ddb1, DNA damage-binding protein 1 in Xenopus laevis [Q6P6Z0]

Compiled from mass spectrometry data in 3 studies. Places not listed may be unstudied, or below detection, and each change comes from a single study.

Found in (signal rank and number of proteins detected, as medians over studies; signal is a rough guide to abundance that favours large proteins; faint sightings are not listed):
oocytes  rank 870 of 5100 (1 study)

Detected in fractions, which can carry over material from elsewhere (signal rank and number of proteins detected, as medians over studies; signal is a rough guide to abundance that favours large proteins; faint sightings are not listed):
egg extract, chromatin  rank 110 of 1100 (2 studies, 100 to 120)

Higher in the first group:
UV-C irradiated DNA vs untreated DNA — sperm chromatin re-isolated from Xenopus laevis egg extract — 4.2-fold (n=4)
UV-C (2000 J/m2) treated vs untreated sperm chromatin, both in mock-depleted extract — chromatin-bound proteins from sperm chromatin incubated in Xenopus laevis egg extract — 2.9-fold (n=4)